**Coatomer subunit beta (CTHT_0034860), Chaetomium thermophilum**

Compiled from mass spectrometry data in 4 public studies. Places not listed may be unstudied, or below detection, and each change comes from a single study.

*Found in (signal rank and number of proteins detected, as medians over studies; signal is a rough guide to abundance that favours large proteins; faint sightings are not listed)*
  mycelium [no. 200 of 3700 (1 study)]
  cultured cells [no. 770 of 5000 (1 study)]

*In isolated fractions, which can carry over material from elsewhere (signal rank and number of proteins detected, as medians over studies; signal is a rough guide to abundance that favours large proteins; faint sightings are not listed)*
  cultured cells, high-molecular-weight SEC fractions [no. 180 of 3000 (1 study)]

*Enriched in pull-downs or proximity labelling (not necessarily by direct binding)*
  SND3-TwinStrep/CCDC47-FLAG pull-down vs wild-type control pull-down [anti-FLAG pull-downs from Chaetomium thermophilum membranes]: 2.9-fold (n=4)